Calcium/calmodulin-dependent protein kinase type 1 (Camk1) in Mus musculus

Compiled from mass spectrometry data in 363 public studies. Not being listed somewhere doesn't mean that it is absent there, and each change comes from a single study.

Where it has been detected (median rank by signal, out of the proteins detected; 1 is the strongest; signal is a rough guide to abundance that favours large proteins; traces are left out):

• granulosa cells; rank 280 of 3200 (1 study)
• peritoneal macrophages; rank 690 of 6800 (1 study)
• cultured microglia; rank 700 of 7000 (1 study)
• microglia; rank 660 of 6000 (9 studies, middle half 540 to 1400)
• mast cells; rank 760 of 6600 (1 study)
• macrophages; rank 960 of 5500 (2 studies, 930 to 990)
• alveolar macrophages; rank 830 of 4000 (1 study)
• IMG microglial cells; rank 1200 of 7700 (2 studies, 1200 to 1300)
• nucleus accumbens; rank 1100 of 5400 (1 study)
• liver-recruited macrophages; rank 1000 of 4600 (1 study)
• lung fibroblasts; rank 1400 of 7100 (1 study)
• gonadal adipose tissue; rank 1300 of 6400 (1 study)
• olfactory bulb; rank 1200 of 4800 (2 studies, 990 to 1400)
• bone marrow-derived macrophages; rank 1300 of 5100 (11 studies, middle half 1000 to 1700)
• bone marrow-derived macrophages (Mus musculus with Mycobacterium avium); rank 820 of 2100 (1 study)
• BV-2 cells; rank 1400 of 6000 (5 studies, 990 to 3200)
• N9 microglia; rank 1500 of 6300 (1 study)
• skin fibroblasts; rank 1400 of 5400 (1 study)
• hypothalamus; rank 1500 of 6000 (7 studies, 1200 to 4000)
• calvarial osteoblasts; rank 1400 of 4800 (1 study)
• midbrain; rank 1400 of 5100 (1 study)
• 3T3-L1 adipocytes; rank 1100 of 3000 (1 study)
• kidney glomerulus; rank 1900 of 8800 (1 study)
• immortalized macrophages; rank 1200 of 3400 (2 studies)
• Hoxb8-derived macrophages; rank 1500 of 5100 (2 studies, 1000 to 1900)
• large intestine; rank 1800 of 7300 (1 study)
• spinal cord neural stem cells; rank 1500 of 5400 (1 study)
• preosteoclasts; rank 1600 of 5600 (1 study)
• ventral tegmental area; rank 1200 of 3200 (1 study)
• striatum; rank 1700 of 6100 (6 studies, 740 to 3900)
• pancreas; rank 1800 of 7000 (3 studies, 1800 to 2900)
• peritoneal mast cells; rank 1600 of 4700 (1 study)
• immortalized bone marrow-derived macrophages; rank 1600 of 4800 (4 studies, 870 to 2900)
• gonadal white adipocytes; rank 2000 of 7600 (1 study)
• Hoxb8-derived neutrophils; rank 1500 of 3900 (1 study)
• liver sinusoidal endothelial cells; rank 1900 of 6500 (1 study)
• RAW264.7 cells (Mus musculus with Streptococcus suis); rank 1300 of 2800 (1 study)
• C2C12 cells; rank 1900 of 6100 (2 studies, 1500 to 2300)
• hepatoma cells; rank 2300 of 8600 (1 study)
• lung tumor; rank 1800 of 5500 (1 study)
• astrocytes; rank 2000 of 6800 (2 studies, 1900 to 2200)
• bone marrow; rank 2200 of 7600 (2 studies, 1500 to 2900)
• lens fiber cells; rank 1200 of 2300 (1 study)
• RAW264.7 cells; rank 1800 of 5300 (3 studies, 1600 to 2300)
• right ventricle; rank 1800 of 4900 (3 studies, 840 to 1900)
• left ventricle; rank 1700 of 4800 (5 studies, 920 to 3400)
• left atrium; rank 1800 of 5300 (2 studies, 1700 to 1900)
• embryonic fibroblasts; rank 2000 of 6400 (18 studies, middle half 1800 to 3700)
• Hoxb8 progenitor cells; rank 1800 of 4800 (1 study)
• glomeruli; rank 2500 of 9700 (1 study)
• lung; rank 2000 of 6000 (16 studies, middle half 1700 to 2800)
• heart left ventricle; rank 1900 of 5000 (3 studies, 1900 to 3000)
• splenic red pulp macrophages; rank 2100 of 6400 (1 study)
• epididymal white adipose tissue; rank 2000 of 5500 (4 studies, 780 to 2900)
• cerebellum; rank 2100 of 6000 (7 studies, 1600 to 4100)
• nucleus pulposus; rank 1800 of 4300 (1 study)
• peritoneal exudate cells; rank 1900 of 4700 (1 study)
• brain; rank 2100 of 5800 (35 studies, middle half 1600 to 2600)
• aorta; rank 1800 of 4400 (3 studies, 1100 to 2500)
• E0771 cells; rank 2100 of 6000 (1 study)
• rectus femoris muscle; rank 1400 of 2700 (1 study)
• hippocampal neurons; rank 2400 of 7300 (2 studies, 2200 to 2600)
• right atrium; rank 2100 of 5500 (2 studies, 1900 to 2200)
• peripheral nerve; rank 1500 of 2900 (1 study)
• prefrontal cortex; rank 2200 of 6200 (3 studies, 1600 to 2500)
• liver endothelial cells; rank 1800 of 4100 (1 study)
• C2C12 myoblasts; rank 1200 of 1700 (1 study)
• lung adenocarcinoma cells; rank 2100 of 5500 (1 study)
• spinal cord stem cell cultures; rank 2000 of 4900 (1 study)
• adipose tissue; rank 2300 of 6500 (1 study)
• diaphragm; rank 2300 of 6100 (1 study)
• B16 cells; rank 2200 of 5600 (1 study)
• colon; rank 2700 of 8200 (4 studies, 1900 to 3600)
• stomach; rank 2600 of 7700 (3 studies, 1800 to 3900)
• gastrocnemius muscle; rank 1900 of 4100 (3 studies, 1800 to 2300)
• frontal cortex; rank 2200 of 5400 (2 studies, 1700 to 2600)
• cortical GFP-negative cells; rank 1900 of 3900 (2 studies, 760 to 3000)
• heart; rank 2000 of 4300 (24 studies, middle half 1600 to 2300)
• quadriceps muscle; rank 2000 of 4200 (2 studies, 1700 to 2200)
• small intestine; rank 2200 of 5200 (1 study)
• cerebral cortex; rank 2500 of 6500 (10 studies, middle half 2100 to 2600)
• NIH-3T3 cells; rank 2300 of 5800 (4 studies, 1700 to 4000)
• visceral adipose tissue; rank 2500 of 6300 (2 studies, 2200 to 2700)
• corpus callosum; rank 2200 of 5100 (2 studies, 1800 to 2700)
• mixed forebrain culture; rank 1800 of 3300 (1 study)
• cortex; rank 2300 of 5400 (2 studies)
• LLC cells; rank 2400 of 5500 (1 study)
• cortical astrocytes; rank 2600 of 6500 (1 study)
• subcutaneous adipose tissue; rank 3000 of 8700 (1 study)
• reprogrammed hepatocytes; rank 2000 of 3800 (1 study)
• spleen; rank 2800 of 7000 (10 studies, middle half 2400 to 3700)
• iKras PDAC cells; rank 2400 of 5100 (1 study)
• CLU177 cells; rank 2100 of 4100 (1 study)
• AML cells; rank 2500 of 5600 (1 study)
• pericytes; rank 2400 of 5000 (1 study)
• skin; rank 2500 of 5500 (2 studies, 1800 to 3200)
• tendon; rank 2000 of 3600 (1 study)
• blastocyst; rank 2200 of 4300 (2 studies, 2000 to 2400)
• B16-F10 cells; rank 2900 of 7400 (1 study)
• mesangial cells; rank 2000 of 3500 (1 study)
• blood plasma; rank 1700 of 2400 (1 study)
• hematopoietic progenitor cells; rank 2800 of 6600 (1 study)
• hepatocytes; rank 2100 of 3900 (3 studies, 1200 to 4200)
• pancreatic epithelial cells; rank 2500 of 5400 (1 study)
• ovary; rank 2900 of 6900 (2 studies, 2800 to 2900)
• pancreatic islets; rank 2900 of 7000 (4 studies, 1800 to 5000)
• bEnd.3 cells; rank 2600 of 5300 (2 studies, 2200 to 2900)
• skeletal muscle; rank 2200 of 3800 (8 studies, middle half 2000 to 2500)
• muscle; rank 2100 of 3500 (2 studies, 1900 to 2300)
• intestine; rank 3100 of 7800 (2 studies, 1900 to 4400)
• glomerular endothelial cells; rank 2200 of 4000 (1 study)
• AML12 cells; rank 2300 of 4100 (3 studies, 1900 to 4100)
• thalamus; rank 3300 of 8800 (1 study)
• cortico-hippocampal neurons; rank 2200 of 3800 (1 study)
• sciatic nerve; rank 2100 of 3300 (3 studies, 1800 to 2800)
• soleus muscle; rank 2500 of 5000 (3 studies, 2000 to 2900)
• hippocampus; rank 2700 of 5500 (21 studies, middle half 2300 to 3000)
• Hepa 1-6 cells; rank 2800 of 6100 (2 studies, 1900 to 3800)
• small cell lung cancer cells; rank 2800 of 5700 (1 study)
• spinal cord macrophages; rank 3300 of 8400 (1 study)
• lung neutrophils; rank 2300 of 4000 (2 studies, 2200 to 2400)
• heart infarct border zone; rank 2000 of 2900 (1 study)
• fibroblasts; rank 2900 of 6400 (2 studies, 2800 to 3000)
• blood basophils; rank 2300 of 3700 (1 study)
• thymus; rank 3300 of 7900 (2 studies, 3300 to 3400)
• LM3 cells; rank 2900 of 5800 (1 study)
• spinal cord; rank 2800 of 5400 (2 studies, 1600 to 4000)
• colon (Mus musculus with Citrobacter rodentium); rank 2600 of 4700 (1 study)
• thoracic aorta; rank 3400 of 7900 (1 study)
• subcutaneous white adipose tissue; rank 3000 of 6100 (3 studies, 1300 to 3800)
• brain endothelial cells; rank 3100 of 6400 (2 studies, 2900 to 3200)
• BMA3.1A7 cells; rank 2900 of 5500 (1 study)
• muscle-tendon junction; rank 2300 of 3400 (1 study)
• podocytes; rank 2900 of 5500 (2 studies, 2300 to 3500)
• cardiac outflow tract; rank 3100 of 6200 (1 study)
• testis; rank 4000 of 9600 (2 studies, 3600 to 4500)
• muscle stem cells; rank 3400 of 6900 (1 study)
• submandibular gland; rank 2600 of 3900 (1 study)
• kidney; rank 3400 of 6600 (12 studies, middle half 3100 to 4100)
• primary neurons; rank 4100 of 9200 (1 study)
• sublingual gland; rank 2600 of 3900 (1 study)
• Neuro-2a cells; rank 3700 of 7200 (2 studies, 3500 to 3800)
• primary myoblasts; rank 3300 of 6000 (1 study)
• tenocytes; rank 3400 of 6200 (1 study)
• neural stem cells; rank 3500 of 6500 (2 studies, 1900 to 5100)
• embryonic cerebral cortex; rank 3400 of 6200 (2 studies, 2600 to 4200)
• jejunum; rank 3800 of 7600 (2 studies, 2300 to 5400)
• liver; rank 3500 of 6400 (19 studies, middle half 2700 to 3800)
• retina; rank 3800 of 7300 (3 studies, 1200 to 4900)
• pancreatic cancer cells; rank 3800 of 7100 (1 study)
• J774A.1 cells; rank 3500 of 5900 (1 study)
• embryo head; rank 3900 of 7400 (1 study)
• cortical cultures; rank 2900 of 4200 (1 study)
• primary hepatocytes; rank 3200 of 4900 (2 studies, 3200 to 3300)
• cortical neurons; rank 4400 of 8600 (1 study)
• MEF cells; rank 3400 of 5100 (1 study)
• anterior presomitic mesoderm; rank 4300 of 7500 (1 study)
• spermatogonia; rank 4200 of 7300 (1 study)
• forebrain; rank 4300 of 7600 (1 study)
• neural progenitor cells; rank 4000 of 6300 (1 study)
• posterior presomitic mesoderm; rank 4300 of 7400 (1 study)
• brown adipose tissue; rank 3900 of 6100 (3 studies, 3200 to 4100)
• blood progenitor cells; rank 4600 of 8300 (1 study)
• mIMCD3 cells; rank 3800 of 5400 (1 study)
• somites; rank 4400 of 7500 (1 study)
• embryonic stem cells; rank 4400 of 7200 (3 studies, 3300 to 5000)
• bone marrow inflammatory monocytes; rank 4300 of 6700 (1 study)
• forearm bone; rank 4200 of 6400 (1 study)
• ML-1 cells; rank 4400 of 7000 (1 study)
• colon epithelial cells; rank 5000 of 7700 (1 study)

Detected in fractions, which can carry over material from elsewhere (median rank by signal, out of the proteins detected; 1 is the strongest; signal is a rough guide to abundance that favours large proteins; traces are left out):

• striatum, synaptosomes; rank 850 of 7800 (1 study)
• cerebral cortex, cytosol; rank 1200 of 8200 (1 study)
• C2C12 cells, cytoplasm; rank 1500 of 6900 (1 study)
• MH-S cells, extracellular vesicles; rank 1300 of 4300 (1 study)
• cerebral cortex, synaptosomes; rank 1800 of 8100 (1 study)
• lung, nuclear extract; rank 1700 of 7400 (1 study)
• hippocampus, cytosol; rank 1800 of 7800 (1 study)
• brain microvessels, microvascular fragments; rank 2200 of 9100 (1 study)
• gonadal white adipocytes, culture medium; rank 2000 of 6900 (1 study)

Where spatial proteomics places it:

• cytoplasm; liver

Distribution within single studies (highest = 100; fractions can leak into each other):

• brain 100, kidney 45, liver 43
• microglia 100, cultured microglia 96, BV-2 cells 50
• cerebral cortex 100, hippocampus 49, cerebellum 48
• brain 100, kidney 47, liver 38
• heart 100, brain 96, subcutaneous white adipose tissue 78, spleen 75, down to liver 33
• fractions of neural stem cells: cytosol 100, whole 61, nucleus 18
• fractions of 4T1 cells: large extracellular vesicles 100, blebbisomes 99, 2800 g pellet 37, small extracellular vesicles 36, down to motile vesicles 33

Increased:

• TLR9 ligand added vs none, in wild-type B cells stimulated with anti-IgM and anti-CD40 [splenic CD23+ B cells from mice, purified and stimulated in vitro]: 3.5× (n=4)
• TLR9 ligand added vs none, in Rock1 knockout B cells stimulated with anti-IgM and anti-CD40 [splenic CD23+ B cells from mice, purified and stimulated in vitro]: 4× (n=4)
• blastocyst vs full-grown oocyte [blastocysts from C57BL/6J female x PWK/PhJ male mice, cultured in vitro from 8-cell embryos vs full-grown oocytes of C57BL/6J female mice]: quantified only in Blastocyst (n=2)
• Compound 27 Elovl1 inhibitor (5 days) vs vehicle [cytoplasmic fraction of bone marrow cells from INR leukemic mice co-cultured with bone marrow endothelial cells]: 1.5× (n=3)
• high-fat diet vs normal chow diet [interscapular brown adipose tissue of mice]: 1.6× (n=4)
• Beng50 vs untreated, wild-type cells [cultured mouse cells with wild-type ZNG1]: 2.5× (n=4)
• ethanol vs untreated, in Bbs4 knockout cells [mouse kidney medullary (KM) cells]: quantified only in Bbs4 KO EtOH (n=3)
• CCl4 vs olive oil control [liver of male C57BL/6 mice]: 1.5× (n=3)
• hepatocyte Tsc1 knockout with RagA GTP vs wild type [livers of adult female mice after 24 h fasting]: 1.4× (n=4)
• advanced NASH (fibrotic) vs normal [liver of mice]: 2.2× (n=8)
• tirapazamine-resistant subline (kept in 5 µM tirapazamine) vs parental line [mouse MH22a hepatoma cells]: 1.5× (n=3)
• beta-cell Vps41 knockout vs floxed control [pancreatic islets of female mice]: 2.3× (n=3)
• Psmb7 knockout vs ROSA control knockout, both stimulated with LPS [RAW264.7-Dox-Cas9 mouse macrophage cells with Cas9 induced by doxycycline]: 1.5× (n=3)
• smooth muscle-specific LRP1 knockout vs wild type [superior mesenteric artery of 14-week-old mice]: 1.7× (n=4)

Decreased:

• PGN4.9 nanoadjuvant vs no nanoadjuvant, in IL-4-polarised macrophages [bone marrow-derived macrophages from C57BL/6 mice differentiated in culture with M-CSF]: 4.1× (n=3)
• chronic inflammation vs control, in CD11b-low precursors [Ly6C-high CD11b-low monocytes (homeostatic osteoclast precursors) sorted from bone marrow of mice]: 1.7× (n=4)
• Zbed6 knockout vs wild type [C2C12 mouse myoblast cells]: 1.6×
• oxaliplatin (50 uM, 48 h) vs vehicle [cultured dorsal root ganglion explants of adult wild-type mice]: 1.7× (n=4)
• LPS (24 h) vs untreated, in wild type cells [immortalized adult-derived mouse microglial (IMG) cells]: 1.6× (n=3)
• LPS (24 h) vs untreated, in Kdm5b knockout cells [immortalized adult-derived mouse microglial (IMG) cells]: 1.5× (n=3)
• Pam3CSK4 priming then transfected Kdo2-lipid A vs untreated [immortalized bone-marrow-derived macrophages from mice]: 1.6× (n=3)
• LPS (24 h) vs untreated [immortalized mouse macrophages (wild type)]: 2× (n=3)
• LPS (24 h) vs untreated, in MARCKS knockout cells [immortalized mouse macrophages with CRISPR MARCKS knockout]: 1.9× (n=3)
• wild-type Citrobacter rodentium infection vs uninfected [intestinal epithelial cells isolated from the colon of mice]: 1.4× (n=2)
• NPLC0393 vs no NPLC0393, both with CCl4 [liver of male C57BL/6 mice]: 1.4× (n=3)
• 4 weeks vs 1 week of age [liver of C57BL/6J mice]: 2.2× (n=10)
• HCC recurrence vs no recurrence [distant normal liver tissue of mice with hepatocellular carcinoma]: 1.5× (n=7)
• osmotic stress (sucrose 450 mosm/L, 24 h) vs control medium, both mock transfected [mouse embryonic fibroblast (MEF) cells]: 2.2× (n=5)
• osmotic stress (sucrose 450 mosm/L, 24 h) vs control medium, both Bpgm knockdown [mouse embryonic fibroblast (MEF) cells]: 1.6× (n=5)
• LPS vs untreated, in ROSA control knockout cells [RAW264.7-Dox-Cas9 mouse macrophage cells with Cas9 induced by doxycycline]: 1.6× (n=3)
• zygotene vs leptotene spermatocytes [sorted male germ cells from mouse testis]: 2.6× (n=3)
• early pachytene vs zygotene spermatocytes [sorted male germ cells from mouse testis]: 1.7× (n=3)

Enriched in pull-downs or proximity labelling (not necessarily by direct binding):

• 10 µM sterculic acid vs vehicle, no LPS [streptavidin pull-downs of biotin-tetrazine clicked proteins from mouse DC2.4 dendritic cells]: 2× (n=3)

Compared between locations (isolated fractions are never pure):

• MoVes vs large EVs [extracellular vesicles from mouse 4T1 breast cancer cells]: 3.6× lower (n=3)
• isolated brain endothelial cells vs full brain tissue [Mus musculus]: 1.9× lower (n=4)
• hippocampus vs cerebral cortex [Mus musculus]: 1.8× lower (n=16)
• kidney vs brain [Mus musculus]: 2.3× lower (n=2)
• kidney vs brain [Mus musculus]: 2.2× lower (n=2)
• kidney vs liver, ZT4 [Mus musculus nuclear extract]: 2.1× higher (n=3)
• kidney vs liver, ZT7 [Mus musculus nuclear extract]: 2.3× higher (n=3)
• liver vs brain [Mus musculus]: 2.3× lower (n=2)
• liver vs brain [Mus musculus]: 2.7× lower (n=2)
• lung vs liver, ZT7 [Mus musculus nuclear extract]: 4.9× higher (n=3)
• lung vs liver, ZT10 [Mus musculus nuclear extract]: 2.7× higher (n=3)
• nucleus vs cytosol [mouse neural stem cells]: 5.7× lower (n=4)